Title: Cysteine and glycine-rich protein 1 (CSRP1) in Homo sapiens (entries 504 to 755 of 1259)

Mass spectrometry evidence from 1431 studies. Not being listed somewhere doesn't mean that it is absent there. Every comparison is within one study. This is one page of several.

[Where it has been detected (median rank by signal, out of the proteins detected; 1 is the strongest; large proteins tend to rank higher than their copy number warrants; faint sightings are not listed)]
prostate cancer cells | #1400 of 7100 (3 studies, 1200 to 2700)
NCI-H23 cells | #1300 of 6100 (2 studies, 1200 to 1400)
ovarian clear cell carcinoma cells | #1300 of 6100 (1 study)
PEO1 cells | #1300 of 6300 (1 study)
Caco-2 cells | #1100 of 4500 (7 studies, 220 to 1900)
urothelial cells | #1400 of 7500 (1 study)
intermediate monocytes | #1100 of 4100 (1 study)
THP-1 cells (Homo sapiens with Semliki Forest virus) | #1200 of 4900 (1 study)
C1R cells | #780 of 2200 (1 study)
SQ20B cells | #940 of 3200 (1 study)
Caco-2 cells (Homo sapiens with Severe acute respiratory syndrome coronavirus 2) | #1200 of 5100 (4 studies, 740 to 1300)
H4 cells | #1200 of 5100 (1 study)
esophagus | #880 of 2800 (6 studies, 520 to 1700)
skin mast cells | #900 of 2900 (1 study)
bronchoalveolar lavage fluid | #500 of 910 (3 studies, 400 to 630)
sonicate fluid | #720 of 1900 (2 studies, 440 to 1000)
right ventricle myocardium | #860 of 2600 (1 study)
neuroblastoma cells | #480 of 800 (1 study)
uterine fluid | #830 of 2400 (1 study)
placenta | #670 of 1600 (3 studies, 280 to 790)
AML blasts | #1300 of 5800 (2 studies, 1000 to 1500)
bile duct | #890 of 2800 (2 studies, 350 to 1400)
HEL92.1.7 cells | #1300 of 5800 (1 study)
gingival crevicular fluid (Homo sapiens with microbial community) | #840 of 2500 (1 study)
mature monocyte-derived dendritic cells | #1000 of 3800 (1 study)
iPSC-derived macrophages | #1100 of 4500 (4 studies, 360 to 2200)
UT-7 cells | #1300 of 5900 (1 study)
SIG-M5 cells | #1300 of 5800 (1 study)
pancreatic cancer cells | #1400 of 7000 (2 studies, 1400 to 1500)
RKO cells | #1300 of 5600 (8 studies, middle half 1000 to 1500)
urothelial cells (Homo sapiens with BK polyomavirus) | #1500 of 7500 (1 study)
hepatocyte spheroids | #970 of 3200 (3 studies, 890 to 1000)
retina | #1100 of 4100 (2 studies, 970 to 1200)
low-grade serous ovarian cancer cells | #1000 of 3400 (1 study)
PSN1 cells | #1600 of 8900 (1 study)
iPSC-derived skeletal muscle cells | #590 of 1200 (1 study)
bronchoalveolar lavage fluid (Homo sapiens with Severe acute respiratory syndrome coronavirus 2) | #470 of 720 (1 study)
tear fluid | #900 of 2700 (6 studies, 550 to 1100)
SU.86.86 cells | #1600 of 7900 (1 study)
SKM-1 cells | #1400 of 6000 (1 study)
chorionic villi | #680 of 1500 (1 study)
cultured breast cell line | #1500 of 6900 (1 study)
H1975 cells | #960 of 3000 (1 study)
peripheral blood leukocytes | #1100 of 4100 (1 study)
Jurkat cells | #1400 of 6200 (17 studies, middle half 1100 to 2100)
monocyte-derived mature dendritic cells | #1100 of 3900 (1 study)
WPMY-1 cells | #980 of 3100 (1 study)
triple-negative breast cancer cells | #850 of 2300 (1 study)
colon goblet cells | #1500 of 6800 (1 study)
MIA PaCa-2 cells | #1300 of 5200 (12 studies, middle half 1100 to 1700)
inner annulus fibrosus | #560 of 970 (1 study)
gingiva | #680 of 1400 (1 study)
HEK293A cells | #1200 of 4400 (1 study)
SW1990 cells | #1500 of 7000 (1 study)
mature monocyte-derived dendritic cells (Homo sapiens with human herpesvirus 1) | #1100 of 3800 (1 study)
skin organoid epidermis | #1500 of 7100 (1 study)
Calu-3 cells (Homo sapiens with Severe acute respiratory syndrome coronavirus 2) | #1600 of 7400 (4 studies, 1000 to 2100)
KM12C cells | #1500 of 6800 (1 study)
mature monocyte-derived dendritic cells (Homo sapiens with human herpesvirus 2) | #1100 of 3800 (1 study)
SW1463 cells | #1700 of 8600 (1 study)
HEL cells | #1400 of 5500 (1 study)
circulating osteoprogenitor cells | #980 of 2900 (1 study)
SiHa cells (Homo sapiens with Human papillomavirus type 16) | #1200 of 3900 (1 study)
HCC1937 cells | #1200 of 4100 (1 study)
VL-17A cells | #1400 of 6100 (1 study)
iPSC-derived cardiomyocytes | #1300 of 4600 (6 studies, 300 to 5200)
trophectoderm-like cells | #1700 of 8600 (1 study)
MelJuSo cells | #1300 of 5000 (2 studies, 1300 to 1400)
heart left ventricle | #1400 of 5500 (3 studies, 400 to 1900)
Ramos cells | #1300 of 4500 (5 studies, 820 to 1900)
cardiac organoids | #1400 of 5200 (2 studies, 1100 to 1600)
semen | #790 of 1800 (1 study)
heart | #1200 of 4200 (3 studies, 560 to 1500)
Huh-7 Lunet cells | #980 of 2700 (1 study)
EGI-1 cells | #1400 of 5800 (1 study)
colorectal cancer organoids | #1500 of 6200 (3 studies, 340 to 2900)
pancreas | #960 of 2600 (5 studies, 300 to 1600)
CaOV3 cells | #1400 of 5000 (1 study)
peripheral blood leukemia cells | #1400 of 5600 (3 studies, 1200 to 2200)
differentiated neurons | #1100 of 3200 (1 study)
intervertebral disc | #710 of 1400 (1 study)
follicular fluid | #600 of 980 (1 study)
testicular peritubular cells | #970 of 2600 (2 studies, 500 to 1400)
naive T cells | #1400 of 5400 (1 study)
skeletal muscle | #940 of 2400 (13 studies, middle half 810 to 1100)
neural stem cells | #1800 of 8400 (2 studies, 630 to 2900)
decidua | #840 of 1900 (1 study)
22Rv1 cells | #1400 of 5100 (8 studies, middle half 610 to 2100)
tumor-associated macrophages | #1300 of 4700 (2 studies, 990 to 1700)
OSU-CLL cells | #560 of 840 (1 study)
monocyte-derived mature dendritic cells (Homo sapiens with Human alphaherpesvirus 2) | #1200 of 3900 (1 study)
tear fluid and conjunctival cells | #640 of 1100 (1 study)
pheochromocytoma cells | #1200 of 3600 (1 study)
MKN cells | #920 of 2200 (1 study)
RS4;11 cells | #1500 of 5800 (1 study)
GP2d cells | #1500 of 6200 (1 study)
KYSE-270 cells | #1800 of 8300 (1 study)
HCCLM3 cells | #1500 of 5800 (1 study)
BT-474 cells | #1500 of 5800 (4 studies, 570 to 2200)
honeycomb cyst airway | #1200 of 3500 (1 study)
OCI-AML5 cells | #1500 of 5900 (1 study)
LNCaP AI cells | #1600 of 6700 (1 study)
interventricular septum | #1500 of 5400 (1 study)
THP-1 cells | #1400 of 4600 (18 studies, middle half 860 to 1500)
SD-1 cells | #1500 of 5700 (1 study)
Mono-Mac-6 cells | #1600 of 6000 (1 study)
exocrine pancreas parenchyma | #1000 of 2500 (1 study)
intestinal epithelial cell monolayers | #1500 of 5500 (1 study)
451Lu cells | #1300 of 4000 (1 study)
pancreatic duct-like organoids | #1500 of 5200 (2 studies, 1400 to 1500)
cultured adipocytes | #1600 of 6000 (1 study)
chronic lymphocytic leukemia cells | #1300 of 3800 (3 studies, 1200 to 1400)
lymph node perfusate | #790 of 1500 (1 study)
neutrophils | #1100 of 3100 (4 studies, 1000 to 1400)
RC-K8 cells | #1800 of 7800 (1 study)
NUGC-4 cells | #990 of 2300 (1 study)
synovial fibroblasts | #960 of 2200 (3 studies, 170 to 1100)
WaGa cells (Homo sapiens with Merkel cell polyomavirus) | #1300 of 4200 (1 study)
U1 cells (Homo sapiens with Human immunodeficiency virus 1) | #1700 of 6400 (1 study)
bladder cancer cell lines | #1400 of 4900 (1 study)
testis | #1300 of 3900 (2 studies, 980 to 1600)
HFFF2 cells (Homo sapiens with Human betaherpesvirus 5) | #1700 of 6800 (1 study)
melanoma tumor | #1100 of 2700 (1 study)
T47D cells | #1400 of 4800 (7 studies, 490 to 3000)
SW620 cells | #1500 of 5000 (6 studies, 910 to 2700)
3D intestinal model | #690 of 1100 (1 study)
KG-1 cells | #1600 of 6000 (1 study)
OPM-2 cells | #1900 of 8100 (1 study)
intestinal organoid monolayers (Homo sapiens with microbial community) | #1700 of 6300 (1 study)
HL-60 cells | #1300 of 3800 (5 studies, 750 to 2300)
HPAC cells | #1000 of 2400 (3 studies, 560 to 2100)
MDA-MB-436 cells | #860 of 1600 (1 study)
C3A cells | #1300 of 3400 (1 study)
MDA-MB-435 cells | #960 of 2000 (1 study)
organotypic epidermis | #1800 of 6700 (1 study)
hepatocytes | #1400 of 4100 (7 studies, 1000 to 2500)
pancreatic cancer cell lines | #1300 of 3500 (1 study)
SUP-T1 cells | #1200 of 3100 (1 study)
activated CD4+ T cells | #1300 of 3400 (1 study)
PLB-985 cells | #1700 of 5900 (1 study)
RT-112 cells | #1100 of 2600 (2 studies, 950 to 1200)
Capan-2 cells | #1300 of 3700 (2 studies, 840 to 1800)
pancreatic β-like cell spheroids | #1100 of 2400 (1 study)
SeAx cells | #1300 of 3500 (1 study)
EBC-1 cells | #1900 of 7100 (1 study)
bone marrow leukemic blasts | #1000 of 2200 (1 study)
choroid plexus organoids | #1800 of 6300 (1 study)
CD34+ bone marrow cells | #1400 of 4100 (1 study)
breast cell lines | #1100 of 2300 (1 study)
AML cells | #1700 of 6000 (3 studies, 1300 to 1800)
pancreatic ductal adenocarcinoma cells | #860 of 1400 (1 study)
UPMD2 cells | #1300 of 3200 (1 study)
colon organoids | #1300 of 3300 (3 studies, 260 to 1400)
frontal lobe | #1200 of 3000 (1 study)
T cells | #1400 of 3700 (7 studies, 420 to 1800)
TEX cells | #1900 of 6800 (1 study)
SNU-423 cells | #1900 of 6600 (1 study)
Huh7 cells (Homo sapiens with Severe acute respiratory syndrome coronavirus 2) | #1800 of 5900 (2 studies, 350 to 3200)
left ventricle myocardium | #1200 of 2700 (1 study)
EOL-1 cells | #1800 of 5900 (1 study)
urine | #1100 of 2300 (1 study)
ML-2 cells | #1800 of 5800 (1 study)
CD4+ T cells | #1200 of 2700 (3 studies, 740 to 1300)
MUTZ-3 cells | #1500 of 4200 (1 study)
induced regulatory T cells | #1400 of 3500 (1 study)
sperm | #1600 of 4500 (6 studies, 1000 to 4200)
blood neutrophils | #1500 of 3800 (9 studies, middle half 1300 to 1500)
KG-1a cells | #1800 of 6000 (1 study)
thymus | #1300 of 3100 (1 study)
HCT116 cells | #1700 of 5100 (34 studies, middle half 1300 to 2300)
THP-1 cells (Homo sapiens with Mycobacterium marinum) | #1300 of 3100 (1 study)
3D intestinal model (Homo sapiens with Entamoeba histolytica) | #850 of 1200 (1 study)
SH-SY5Y cells | #2100 of 7500 (13 studies, middle half 1800 to 2600)
amniotic fluid cells | #1000 of 1800 (3 studies, 340 to 1200)
CD8+ T cells | #1200 of 2400 (4 studies, 210 to 1400)
liver microtissues | #880 of 1300 (1 study)
epidermis | #1200 of 2200 (2 studies, 1100 to 1200)
UPMM2 cells | #1300 of 3000 (1 study)
monocytes (Homo sapiens with Zika virus) | #1300 of 2800 (1 study)
SCC13 cells | #1600 of 4400 (1 study)
RH36 cells | #1600 of 4300 (1 study)
diffuse intrinsic pontine glioma cells | #1500 of 3800 (1 study)
KBM-7 cells | #2200 of 7500 (1 study)
NCI-H292 cells | #1100 of 2000 (1 study)
Calu-3 cells | #2200 of 7400 (2 studies, 1900 to 2400)
renal proximal tubular epithelial cells | #2200 of 7500 (1 study)
HepG2 cells | #2000 of 6200 (19 studies, middle half 1600 to 2800)
stem cell-derived islets | #1700 of 4700 (1 study)
acute myeloid leukemia cells | #1700 of 4300 (1 study)
Hs 578T cells | #1900 of 5600 (2 studies, 940 to 2900)
H1688 cells | #1200 of 2200 (1 study)
NALM-6 cells | #2300 of 8100 (1 study)
bile | #1100 of 2000 (2 studies, 1000 to 1300)
low-density neutrophils | #1400 of 3200 (1 study)
OE33 cells | #1700 of 4600 (2 studies, 910 to 2500)
MKN45 cells | #1300 of 2400 (1 study)
NBL-S cells | #1600 of 3900 (1 study)
MDA-MB-231-LM2 cells | #1900 of 5600 (1 study)
renal proximal tubular epithelial cells (Homo sapiens with BK polyomavirus) | #2200 of 7500 (1 study)
iPSC-derived neurons | #2200 of 7400 (4 studies, 1700 to 2500)
BT-549 cells | #2000 of 5900 (4 studies, 1300 to 2100)
H1299 cells | #2200 of 7300 (3 studies, 1100 to 2400)
A431/CCKBR cells | #1500 of 3500 (1 study)
umbilical cord blood | #1200 of 2200 (1 study)
granulosa cells | #1700 of 4000 (4 studies, 1200 to 1800)
SCaBER cells | #2000 of 5400 (1 study)
ARPE-19 cells | #2200 of 6600 (2 studies, 2100 to 2300)
Burkitt lymphoma tumor | #1900 of 4900 (1 study)
iPSC-derived neural cells | #2500 of 8300 (1 study)
PC-3 and PC-3M cells | #1400 of 2600 (1 study)
2102Ep cells | #1500 of 3200 (1 study)
regulatory T cells | #1500 of 3100 (1 study)
glioblastoma stem cells | #1600 of 3400 (1 study)
PeTa cells | #1700 of 3700 (1 study)
midbrain organoids | #2200 of 6300 (1 study)
CuFi-5 cells | #1700 of 3700 (1 study)
Panc 10.05 cells | #2100 of 5500 (1 study)
HEK293 cells | #2200 of 6300 (28 studies, middle half 1300 to 3400)
craniopharyngioma | #1700 of 3600 (1 study)
lymphoblastoid cells | #1700 of 3600 (2 studies, 1600 to 1800)
SW1710 cells | #1400 of 2500 (1 study)
PL-21 cells | #2200 of 5700 (1 study)
KM12SM cells | #2400 of 6700 (1 study)
SUIT-2 cells | #1400 of 2500 (1 study)
naive pluripotent stem cells | #1900 of 4300 (1 study)
MM6 cells | #2200 of 5900 (1 study)
sputum | #1300 of 1900 (2 studies, 1200 to 1300)
stratum corneum | #1700 of 3500 (1 study)
Huh7 cells (Homo sapiens with Dengue virus) | #1200 of 1800 (1 study)
peripheral blood AML blasts | #2200 of 5500 (1 study)
UM-UC-3 cells | #1900 of 4100 (2 studies, 1500 to 2300)
CD3+ T cells | #1700 of 3100 (1 study)
B cells | #2100 of 4900 (2 studies, 2000 to 2300)
proximal tubular epithelial cells | #2400 of 6400 (1 study)
induced pluripotent stem cells | #2700 of 7800 (13 studies, middle half 2500 to 3000)
K562 cells | #2500 of 6500 (16 studies, middle half 2200 to 3100)
medulloblastoma | #2700 of 7700 (2 studies, 2500 to 2900)
THP-1 macrophages (Homo sapiens with Vaccinia virus) | #2600 of 7200 (1 study)
conventional CD4+ T cells | #1700 of 3000 (1 study)
intracellular in epithelial cells (Pseudomonas aeruginosa with Homo sapiens) | #2000 of 4200 (1 study)
urothelial tumoroids | #1900 of 3800 (1 study)
epidermal keratinocytes | #1700 of 2900 (3 studies, 490 to 2300)
iPS cells | #2100 of 4300 (3 studies, 480 to 2900)
UPMM3 cells | #1800 of 3200 (1 study)
CD8+ CAR-T cells | #2500 of 6400 (1 study)
92-1 cells | #1700 of 2900 (1 study)
pluripotent stem cell-derived neurons | #2000 of 4100 (1 study)
MOLT-4 cells | #2400 of 5600 (2 studies, 1700 to 3000)
MKL-1 cells (Homo sapiens with Merkel cell polyomavirus) | #2000 of 3900 (1 study)
small airway | #1600 of 2600 (1 study)
iPSC-derived midbrain progenitor cells | #2600 of 6700 (1 study)
Purkinje cells | #1900 of 3400 (1 study)